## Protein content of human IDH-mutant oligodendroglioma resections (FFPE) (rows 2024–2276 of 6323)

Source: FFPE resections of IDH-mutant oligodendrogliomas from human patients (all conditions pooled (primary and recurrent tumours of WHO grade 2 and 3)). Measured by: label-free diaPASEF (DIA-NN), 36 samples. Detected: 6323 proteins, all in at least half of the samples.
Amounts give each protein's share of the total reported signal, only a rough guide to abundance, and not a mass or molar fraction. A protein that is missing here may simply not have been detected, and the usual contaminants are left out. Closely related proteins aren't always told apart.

{"rank": 2024, "symbol": "MAGED4", "amount (ppm)": 93, "found_in": "36/36"}
{"rank": 2025, "symbol": "NUTF2", "amount (ppm)": 93, "found_in": "36/36"}
{"rank": 2026, "symbol": "GRPEL1", "amount (ppm)": 93, "found_in": "36/36"}
{"rank": 2027, "symbol": "CARHSP1", "amount (ppm)": 93, "found_in": "36/36"}
{"rank": 2028, "symbol": "TWF2", "amount (ppm)": 93, "found_in": "36/36"}
{"rank": 2029, "symbol": "SYNE2", "amount (ppm)": 93, "found_in": "36/36"}
{"rank": 2030, "symbol": "USP11", "amount (ppm)": 93, "found_in": "36/36"}
{"rank": 2031, "symbol": "MTA2", "amount (ppm)": 93, "found_in": "36/36"}
{"rank": 2032, "symbol": "NAPRT", "amount (ppm)": 93, "found_in": "35/36"}
{"rank": 2033, "symbol": "B3GAT3", "amount (ppm)": 93, "found_in": "36/36"}
{"rank": 2034, "symbol": "TBC1D24", "amount (ppm)": 92, "found_in": "36/36"}
{"rank": 2035, "symbol": "VGF", "amount (ppm)": 92, "found_in": "36/36"}
{"rank": 2036, "symbol": "SCAI", "amount (ppm)": 92, "found_in": "36/36"}
{"rank": 2037, "symbol": "CHMP3", "amount (ppm)": 92, "found_in": "36/36"}
{"rank": 2038, "symbol": "GK", "amount (ppm)": 92, "found_in": "36/36"}
{"rank": 2039, "symbol": "DDX23", "amount (ppm)": 92, "found_in": "36/36"}
{"rank": 2040, "symbol": "CHMP1A", "amount (ppm)": 92, "found_in": "30/36"}
{"rank": 2041, "symbol": "CBS", "amount (ppm)": 92, "found_in": "32/36"}
{"rank": 2042, "symbol": "FRYL", "amount (ppm)": 92, "found_in": "36/36"}
{"rank": 2043, "symbol": "POLR2B", "amount (ppm)": 92, "found_in": "36/36"}
{"rank": 2044, "symbol": "SNTA1", "amount (ppm)": 92, "found_in": "33/36"}
{"rank": 2045, "symbol": "APOA2", "amount (ppm)": 92, "found_in": "36/36"}
{"rank": 2046, "symbol": "ZNF207", "amount (ppm)": 92, "found_in": "36/36"}
{"rank": 2047, "symbol": "TOMM40", "amount (ppm)": 92, "found_in": "36/36"}
{"rank": 2048, "symbol": "DPM1", "amount (ppm)": 92, "found_in": "36/36"}
{"rank": 2049, "symbol": "PTPRA", "amount (ppm)": 92, "found_in": "36/36"}
{"rank": 2050, "symbol": "IRGQ", "amount (ppm)": 92, "found_in": "36/36"}
{"rank": 2051, "symbol": "REEP2", "amount (ppm)": 92, "found_in": "36/36"}
{"rank": 2052, "symbol": "PRRX1", "amount (ppm)": 92, "found_in": "30/36"}
{"rank": 2053, "symbol": "PITPNC1", "amount (ppm)": 92, "found_in": "36/36"}
{"rank": 2054, "symbol": "CLDN11", "amount (ppm)": 92, "found_in": "27/36"}
{"rank": 2055, "symbol": "CDC42EP1", "amount (ppm)": 92, "found_in": "36/36"}
{"rank": 2056, "symbol": "EIF4G3", "amount (ppm)": 92, "found_in": "36/36"}
{"rank": 2057, "symbol": "PTPRG", "amount (ppm)": 92, "found_in": "36/36"}
{"rank": 2058, "symbol": "STX8", "amount (ppm)": 92, "found_in": "36/36"}
{"rank": 2059, "symbol": "ATAD1", "amount (ppm)": 92, "found_in": "36/36"}
{"rank": 2060, "symbol": "ACADSB", "amount (ppm)": 92, "found_in": "36/36"}
{"rank": 2061, "symbol": "TNKS1BP1", "amount (ppm)": 92, "found_in": "36/36"}
{"rank": 2062, "symbol": "FERMT3", "amount (ppm)": 91, "found_in": "36/36"}
{"rank": 2063, "symbol": "EIF2S2", "amount (ppm)": 91, "found_in": "36/36"}
{"rank": 2064, "symbol": "DDX18", "amount (ppm)": 91, "found_in": "36/36"}
{"rank": 2065, "symbol": "DRG1", "amount (ppm)": 91, "found_in": "36/36"}
{"rank": 2066, "symbol": "DNAJC11", "amount (ppm)": 91, "found_in": "36/36"}
{"rank": 2067, "symbol": "MRPL58", "amount (ppm)": 91, "found_in": "36/36"}
{"rank": 2068, "symbol": "PI4KA", "amount (ppm)": 91, "found_in": "36/36"}
{"rank": 2069, "symbol": "NT5C2", "amount (ppm)": 91, "found_in": "36/36"}
{"rank": 2070, "symbol": "TFG", "amount (ppm)": 91, "found_in": "36/36"}
{"rank": 2071, "symbol": "FAP", "amount (ppm)": 91, "found_in": "31/36"}
{"rank": 2072, "symbol": "FAF1", "amount (ppm)": 91, "found_in": "36/36"}
{"rank": 2073, "symbol": "CPLX1", "amount (ppm)": 91, "found_in": "35/36"}
{"rank": 2074, "symbol": "PRPF31", "amount (ppm)": 91, "found_in": "36/36"}
{"rank": 2075, "symbol": "PSMD5", "amount (ppm)": 91, "found_in": "36/36"}
{"rank": 2076, "symbol": "SDK1", "amount (ppm)": 91, "found_in": "35/36"}
{"rank": 2077, "symbol": "VTI1A", "amount (ppm)": 91, "found_in": "36/36"}
{"rank": 2078, "symbol": "YKT6", "amount (ppm)": 91, "found_in": "36/36"}
{"rank": 2079, "symbol": "UBFD1", "amount (ppm)": 91, "found_in": "36/36"}
{"rank": 2080, "symbol": "SRSF5", "amount (ppm)": 91, "found_in": "36/36"}
{"rank": 2081, "symbol": "AMDHD2", "amount (ppm)": 91, "found_in": "36/36"}
{"rank": 2082, "symbol": "CSTF2", "amount (ppm)": 91, "found_in": "36/36"}
{"rank": 2083, "symbol": "CNN3", "amount (ppm)": 91, "found_in": "36/36"}
{"rank": 2084, "symbol": "TNS1", "amount (ppm)": 91, "found_in": "36/36"}
{"rank": 2085, "symbol": "PCDHGB7", "amount (ppm)": 91, "found_in": "31/36"}
{"rank": 2086, "symbol": "LRIG1", "amount (ppm)": 91, "found_in": "35/36"}
{"rank": 2087, "symbol": "NARS2", "amount (ppm)": 91, "found_in": "36/36"}
{"rank": 2088, "symbol": "NAPA", "amount (ppm)": 90, "found_in": "36/36"}
{"rank": 2089, "symbol": "AARSD1", "amount (ppm)": 90, "found_in": "36/36"}
{"rank": 2090, "symbol": "GAPVD1", "amount (ppm)": 90, "found_in": "36/36"}
{"rank": 2091, "symbol": "PDLIM5", "amount (ppm)": 90, "found_in": "36/36"}
{"rank": 2092, "symbol": "MAPRE3", "amount (ppm)": 90, "found_in": "36/36"}
{"rank": 2093, "symbol": "PPAT", "amount (ppm)": 90, "found_in": "36/36"}
{"rank": 2094, "symbol": "HTT", "amount (ppm)": 90, "found_in": "36/36"}
{"rank": 2095, "symbol": "ECI2", "amount (ppm)": 90, "found_in": "36/36"}
{"rank": 2096, "symbol": "THRAP3", "amount (ppm)": 90, "found_in": "36/36"}
{"rank": 2097, "symbol": "ACSF3", "amount (ppm)": 90, "found_in": "36/36"}
{"rank": 2098, "symbol": "SH3GLB1", "amount (ppm)": 90, "found_in": "36/36"}
{"rank": 2099, "symbol": "GPD1", "amount (ppm)": 90, "found_in": "33/36"}
{"rank": 2100, "symbol": "PACS1", "amount (ppm)": 90, "found_in": "36/36"}
{"rank": 2101, "symbol": "LPCAT1", "amount (ppm)": 90, "found_in": "36/36"}
{"rank": 2102, "symbol": "SPRYD4", "amount (ppm)": 90, "found_in": "36/36"}
{"rank": 2103, "symbol": "TRMT10C", "amount (ppm)": 90, "found_in": "36/36"}
{"rank": 2104, "symbol": "NIT1", "amount (ppm)": 90, "found_in": "36/36"}
{"rank": 2105, "symbol": "SUGP2", "amount (ppm)": 90, "found_in": "36/36"}
{"rank": 2106, "symbol": "MESD", "amount (ppm)": 90, "found_in": "36/36"}
{"rank": 2107, "symbol": "D2HGDH", "amount (ppm)": 90, "found_in": "36/36"}
{"rank": 2108, "symbol": "PPP3CB", "amount (ppm)": 90, "found_in": "36/36"}
{"rank": 2109, "symbol": "MTCL3", "amount (ppm)": 90, "found_in": "36/36"}
{"rank": 2110, "symbol": "RAB23", "amount (ppm)": 90, "found_in": "36/36"}
{"rank": 2111, "symbol": "SNRPB2", "amount (ppm)": 90, "found_in": "36/36"}
{"rank": 2112, "symbol": "IGBP1", "amount (ppm)": 90, "found_in": "36/36"}
{"rank": 2113, "symbol": "ACAN", "amount (ppm)": 90, "found_in": "36/36"}
{"rank": 2114, "symbol": "ELAVL2", "amount (ppm)": 90, "found_in": "32/36"}
{"rank": 2115, "symbol": "KIF21A", "amount (ppm)": 90, "found_in": "36/36"}
{"rank": 2116, "symbol": "MPP2", "amount (ppm)": 90, "found_in": "36/36"}
{"rank": 2117, "symbol": "CCDC6", "amount (ppm)": 90, "found_in": "36/36"}
{"rank": 2118, "symbol": "SNU13", "amount (ppm)": 89, "found_in": "36/36"}
{"rank": 2119, "symbol": "PLCG1", "amount (ppm)": 89, "found_in": "36/36"}
{"rank": 2120, "symbol": "POU3F3", "amount (ppm)": 89, "found_in": "30/36"}
{"rank": 2121, "symbol": "PYGL", "amount (ppm)": 89, "found_in": "36/36"}
{"rank": 2122, "symbol": "MYDGF", "amount (ppm)": 89, "found_in": "36/36"}
{"rank": 2123, "symbol": "TMED2", "amount (ppm)": 89, "found_in": "36/36"}
{"rank": 2124, "symbol": "MRPL13", "amount (ppm)": 89, "found_in": "36/36"}
{"rank": 2125, "symbol": "VPS36", "amount (ppm)": 89, "found_in": "36/36"}
{"rank": 2126, "symbol": "RAB8A", "amount (ppm)": 89, "found_in": "36/36"}
{"rank": 2127, "symbol": "ERGIC1", "amount (ppm)": 89, "found_in": "36/36"}
{"rank": 2128, "symbol": "BCAS1", "amount (ppm)": 89, "found_in": "36/36"}
{"rank": 2129, "symbol": "MRE11", "amount (ppm)": 89, "found_in": "36/36"}
{"rank": 2130, "symbol": "AIDA", "amount (ppm)": 89, "found_in": "36/36"}
{"rank": 2131, "symbol": "UBTF", "amount (ppm)": 89, "found_in": "36/36"}
{"rank": 2132, "symbol": "NF2", "amount (ppm)": 89, "found_in": "34/36"}
{"rank": 2133, "symbol": "BPNT1", "amount (ppm)": 89, "found_in": "36/36"}
{"rank": 2134, "symbol": "MARCHF5", "amount (ppm)": 89, "found_in": "36/36"}
{"rank": 2135, "symbol": "GADD45GIP1", "amount (ppm)": 89, "found_in": "36/36"}
{"rank": 2136, "symbol": "MAP6D1", "amount (ppm)": 89, "found_in": "35/36"}
{"rank": 2137, "symbol": "BZW2", "amount (ppm)": 89, "found_in": "36/36"}
{"rank": 2138, "symbol": "RBBP5", "amount (ppm)": 89, "found_in": "36/36"}
{"rank": 2139, "symbol": "PPP1R9B", "amount (ppm)": 89, "found_in": "36/36"}
{"rank": 2140, "symbol": "SPTA1", "amount (ppm)": 89, "found_in": "36/36"}
{"rank": 2141, "symbol": "TMX3", "amount (ppm)": 89, "found_in": "36/36"}
{"rank": 2142, "symbol": "FRY", "amount (ppm)": 89, "found_in": "36/36"}
{"rank": 2143, "symbol": "ATP5MK", "amount (ppm)": 89, "found_in": "35/36"}
{"rank": 2144, "symbol": "ATP5PF", "amount (ppm)": 89, "found_in": "36/36"}
{"rank": 2145, "symbol": "SNRPD2", "amount (ppm)": 88, "found_in": "36/36"}
{"rank": 2146, "symbol": "OSGEP", "amount (ppm)": 88, "found_in": "36/36"}
{"rank": 2147, "symbol": "TP53BP1", "amount (ppm)": 88, "found_in": "36/36"}
{"rank": 2148, "symbol": "SORBS3", "amount (ppm)": 88, "found_in": "36/36"}
{"rank": 2149, "symbol": "NFIX", "amount (ppm)": 88, "found_in": "36/36"}
{"rank": 2150, "symbol": "CSRP2", "amount (ppm)": 88, "found_in": "35/36"}
{"rank": 2151, "symbol": "ARHGAP21", "amount (ppm)": 88, "found_in": "36/36"}
{"rank": 2152, "symbol": "YARS2", "amount (ppm)": 88, "found_in": "36/36"}
{"rank": 2153, "symbol": "MRPL19", "amount (ppm)": 88, "found_in": "36/36"}
{"rank": 2154, "symbol": "MSI2", "amount (ppm)": 88, "found_in": "36/36"}
{"rank": 2155, "symbol": "CFB", "amount (ppm)": 88, "found_in": "36/36"}
{"rank": 2156, "symbol": "SCRN3", "amount (ppm)": 88, "found_in": "36/36"}
{"rank": 2157, "symbol": "GRIA2", "amount (ppm)": 88, "found_in": "35/36"}
{"rank": 2158, "symbol": "DDX39A", "amount (ppm)": 88, "found_in": "36/36"}
{"rank": 2159, "symbol": "HM13", "amount (ppm)": 88, "found_in": "34/36"}
{"rank": 2160, "symbol": "POLDIP2", "amount (ppm)": 88, "found_in": "36/36"}
{"rank": 2161, "symbol": "C4B", "amount (ppm)": 88, "found_in": "35/36"}
{"rank": 2162, "symbol": "RSL1D1", "amount (ppm)": 88, "found_in": "36/36"}
{"rank": 2163, "symbol": "RPRD1B", "amount (ppm)": 88, "found_in": "36/36"}
{"rank": 2164, "symbol": "IQGAP1", "amount (ppm)": 88, "found_in": "36/36"}
{"rank": 2165, "symbol": "NUP85", "amount (ppm)": 87, "found_in": "36/36"}
{"rank": 2166, "symbol": "STT3B", "amount (ppm)": 87, "found_in": "36/36"}
{"rank": 2167, "symbol": "ARL1", "amount (ppm)": 87, "found_in": "36/36"}
{"rank": 2168, "symbol": "ACOT8", "amount (ppm)": 87, "found_in": "35/36"}
{"rank": 2169, "symbol": "RDH14", "amount (ppm)": 87, "found_in": "36/36"}
{"rank": 2170, "symbol": "MYO3B", "amount (ppm)": 87, "found_in": "36/36"}
{"rank": 2171, "symbol": "PTGFRN", "amount (ppm)": 87, "found_in": "36/36"}
{"rank": 2172, "symbol": "NSL1", "amount (ppm)": 87, "found_in": "34/36"}
{"rank": 2173, "symbol": "VPS13C", "amount (ppm)": 87, "found_in": "36/36"}
{"rank": 2174, "symbol": "FKBP15", "amount (ppm)": 87, "found_in": "36/36"}
{"rank": 2175, "symbol": "U2SURP", "amount (ppm)": 87, "found_in": "36/36"}
{"rank": 2176, "symbol": "OSBPL9", "amount (ppm)": 87, "found_in": "36/36"}
{"rank": 2177, "symbol": "SRC", "amount (ppm)": 87, "found_in": "36/36"}
{"rank": 2178, "symbol": "DKC1", "amount (ppm)": 87, "found_in": "36/36"}
{"rank": 2179, "symbol": "NLRX1", "amount (ppm)": 87, "found_in": "36/36"}
{"rank": 2180, "symbol": "NLRC3", "amount (ppm)": 87, "found_in": "36/36"}
{"rank": 2181, "symbol": "ATE1", "amount (ppm)": 87, "found_in": "36/36"}
{"rank": 2182, "symbol": "CDC42BPA", "amount (ppm)": 87, "found_in": "35/36"}
{"rank": 2183, "symbol": "MRPL38", "amount (ppm)": 87, "found_in": "36/36"}
{"rank": 2184, "symbol": "PPP2R5E", "amount (ppm)": 87, "found_in": "36/36"}
{"rank": 2185, "symbol": "PRPF4", "amount (ppm)": 87, "found_in": "36/36"}
{"rank": 2186, "symbol": "CHP1", "amount (ppm)": 87, "found_in": "36/36"}
{"rank": 2187, "symbol": "C2CD5", "amount (ppm)": 87, "found_in": "34/36"}
{"rank": 2188, "symbol": "PSME3", "amount (ppm)": 87, "found_in": "36/36"}
{"rank": 2189, "symbol": "RALB", "amount (ppm)": 87, "found_in": "36/36"}
{"rank": 2190, "symbol": "AAK1", "amount (ppm)": 87, "found_in": "36/36"}
{"rank": 2191, "symbol": "PTRH2", "amount (ppm)": 86, "found_in": "36/36"}
{"rank": 2192, "symbol": "OGA", "amount (ppm)": 86, "found_in": "36/36"}
{"rank": 2193, "symbol": "SF1", "amount (ppm)": 86, "found_in": "36/36"}
{"rank": 2194, "symbol": "L1CAM", "amount (ppm)": 86, "found_in": "35/36"}
{"rank": 2195, "symbol": "ADK", "amount (ppm)": 86, "found_in": "36/36"}
{"rank": 2196, "symbol": "CAMKV", "amount (ppm)": 86, "found_in": "35/36"}
{"rank": 2197, "symbol": "VPS8", "amount (ppm)": 86, "found_in": "36/36"}
{"rank": 2198, "symbol": "IPO9", "amount (ppm)": 86, "found_in": "36/36"}
{"rank": 2199, "symbol": "GSPT1", "amount (ppm)": 86, "found_in": "36/36"}
{"rank": 2200, "symbol": "NDRG1", "amount (ppm)": 86, "found_in": "36/36"}
{"rank": 2201, "symbol": "RAB3D", "amount (ppm)": 86, "found_in": "32/36"}
{"rank": 2202, "symbol": "A1BG", "amount (ppm)": 86, "found_in": "36/36"}
{"rank": 2203, "symbol": "LEMD2", "amount (ppm)": 86, "found_in": "36/36"}
{"rank": 2204, "symbol": "PLS3", "amount (ppm)": 86, "found_in": "36/36"}
{"rank": 2205, "symbol": "FAM169A", "amount (ppm)": 86, "found_in": "36/36"}
{"rank": 2206, "symbol": "GRIA3", "amount (ppm)": 86, "found_in": "35/36"}
{"rank": 2207, "symbol": "LAMC1", "amount (ppm)": 86, "found_in": "36/36"}
{"rank": 2208, "symbol": "SCYL2", "amount (ppm)": 86, "found_in": "36/36"}
{"rank": 2209, "symbol": "MMUT", "amount (ppm)": 86, "found_in": "36/36"}
{"rank": 2210, "symbol": "SAR1A", "amount (ppm)": 86, "found_in": "36/36"}
{"rank": 2211, "symbol": "SF3A1", "amount (ppm)": 86, "found_in": "36/36"}
{"rank": 2212, "symbol": "IFIT2", "amount (ppm)": 86, "found_in": "30/36"}
{"rank": 2213, "symbol": "ACY1", "amount (ppm)": 85, "found_in": "36/36"}
{"rank": 2214, "symbol": "FADS2", "amount (ppm)": 85, "found_in": "34/36"}
{"rank": 2215, "symbol": "GPHN", "amount (ppm)": 85, "found_in": "36/36"}
{"rank": 2216, "symbol": "RBM12", "amount (ppm)": 85, "found_in": "36/36"}
{"rank": 2217, "symbol": "NUP98", "amount (ppm)": 85, "found_in": "36/36"}
{"rank": 2218, "symbol": "MAP7D1", "amount (ppm)": 85, "found_in": "36/36"}
{"rank": 2219, "symbol": "ILVBL", "amount (ppm)": 85, "found_in": "36/36"}
{"rank": 2220, "symbol": "RDH11", "amount (ppm)": 85, "found_in": "36/36"}
{"rank": 2221, "symbol": "UTRN", "amount (ppm)": 85, "found_in": "35/36"}
{"rank": 2222, "symbol": "SEC24B", "amount (ppm)": 85, "found_in": "36/36"}
{"rank": 2223, "symbol": "SNRPA", "amount (ppm)": 85, "found_in": "36/36"}
{"rank": 2224, "symbol": "MRPL22", "amount (ppm)": 85, "found_in": "35/36"}
{"rank": 2225, "symbol": "PYM1", "amount (ppm)": 85, "found_in": "36/36"}
{"rank": 2226, "symbol": "DDX42", "amount (ppm)": 85, "found_in": "36/36"}
{"rank": 2227, "symbol": "GLS", "amount (ppm)": 85, "found_in": "36/36"}
{"rank": 2228, "symbol": "SH3GLB2", "amount (ppm)": 85, "found_in": "36/36"}
{"rank": 2229, "symbol": "TMX2", "amount (ppm)": 85, "found_in": "36/36"}
{"rank": 2230, "symbol": "UCHL3", "amount (ppm)": 85, "found_in": "36/36"}
{"rank": 2231, "symbol": "SCG2", "amount (ppm)": 85, "found_in": "36/36"}
{"rank": 2232, "symbol": "SERPIND1", "amount (ppm)": 85, "found_in": "36/36"}
{"rank": 2233, "symbol": "STIM1", "amount (ppm)": 85, "found_in": "36/36"}
{"rank": 2234, "symbol": "SORL1", "amount (ppm)": 85, "found_in": "35/36"}
{"rank": 2235, "symbol": "BCKDHA", "amount (ppm)": 85, "found_in": "36/36"}
{"rank": 2236, "symbol": "BDH2", "amount (ppm)": 85, "found_in": "36/36"}
{"rank": 2237, "symbol": "NCBP1", "amount (ppm)": 85, "found_in": "36/36"}
{"rank": 2238, "symbol": "THOC6", "amount (ppm)": 84, "found_in": "36/36"}
{"rank": 2239, "symbol": "SNAP29", "amount (ppm)": 84, "found_in": "36/36"}
{"rank": 2240, "symbol": "NAA15", "amount (ppm)": 84, "found_in": "36/36"}
{"rank": 2241, "symbol": "VWA1", "amount (ppm)": 84, "found_in": "36/36"}
{"rank": 2242, "symbol": "CC2D1A", "amount (ppm)": 84, "found_in": "36/36"}
{"rank": 2243, "symbol": "TRIP12", "amount (ppm)": 84, "found_in": "36/36"}
{"rank": 2244, "symbol": "SYMPK", "amount (ppm)": 84, "found_in": "36/36"}
{"rank": 2245, "symbol": "MAN2C1", "amount (ppm)": 84, "found_in": "36/36"}
{"rank": 2246, "symbol": "EXOC5", "amount (ppm)": 84, "found_in": "36/36"}
{"rank": 2247, "symbol": "CRIP2", "amount (ppm)": 84, "found_in": "36/36"}
{"rank": 2248, "symbol": "RABEP1", "amount (ppm)": 84, "found_in": "36/36"}
{"rank": 2249, "symbol": "TWF1", "amount (ppm)": 84, "found_in": "36/36"}
{"rank": 2250, "symbol": "WASHC4", "amount (ppm)": 84, "found_in": "36/36"}
{"rank": 2251, "symbol": "RASA1", "amount (ppm)": 84, "found_in": "36/36"}
{"rank": 2252, "symbol": "EMC1", "amount (ppm)": 84, "found_in": "36/36"}
{"rank": 2253, "symbol": "CADPS", "amount (ppm)": 84, "found_in": "36/36"}
{"rank": 2254, "symbol": "NEK9", "amount (ppm)": 84, "found_in": "36/36"}
{"rank": 2255, "symbol": "VPS25", "amount (ppm)": 84, "found_in": "36/36"}
{"rank": 2256, "symbol": "IDI1", "amount (ppm)": 84, "found_in": "35/36"}
{"rank": 2257, "symbol": "BBOX1", "amount (ppm)": 84, "found_in": "31/36"}
{"rank": 2258, "symbol": "GRM2", "amount (ppm)": 84, "found_in": "32/36"}
{"rank": 2259, "symbol": "MYO1C", "amount (ppm)": 84, "found_in": "36/36"}
{"rank": 2260, "symbol": "COQ10B", "amount (ppm)": 84, "found_in": "35/36"}
{"rank": 2261, "symbol": "UBQLN2", "amount (ppm)": 84, "found_in": "36/36"}
{"rank": 2262, "symbol": "TAOK1", "amount (ppm)": 84, "found_in": "36/36"}
{"rank": 2263, "symbol": "MGLL", "amount (ppm)": 84, "found_in": "36/36"}
{"rank": 2264, "symbol": "RGS7", "amount (ppm)": 84, "found_in": "34/36"}
{"rank": 2265, "symbol": "LIMCH1", "amount (ppm)": 83, "found_in": "35/36"}
{"rank": 2266, "symbol": "TAF15", "amount (ppm)": 83, "found_in": "36/36"}
{"rank": 2267, "symbol": "DNAJC13", "amount (ppm)": 83, "found_in": "36/36"}
{"rank": 2268, "symbol": "COG5", "amount (ppm)": 83, "found_in": "36/36"}
{"rank": 2269, "symbol": "STT3A", "amount (ppm)": 83, "found_in": "36/36"}
{"rank": 2270, "symbol": "ERBIN", "amount (ppm)": 83, "found_in": "36/36"}
{"rank": 2271, "symbol": "SLC8A2", "amount (ppm)": 83, "found_in": "35/36"}
{"rank": 2272, "symbol": "FOXK1", "amount (ppm)": 83, "found_in": "36/36"}
{"rank": 2273, "symbol": "MLF2", "amount (ppm)": 83, "found_in": "36/36"}
{"rank": 2274, "symbol": "SF3A3", "amount (ppm)": 83, "found_in": "36/36"}
{"rank": 2275, "symbol": "CD200", "amount (ppm)": 83, "found_in": "30/36"}
{"rank": 2276, "symbol": "SLC6A1", "amount (ppm)": 83, "found_in": "33/36"}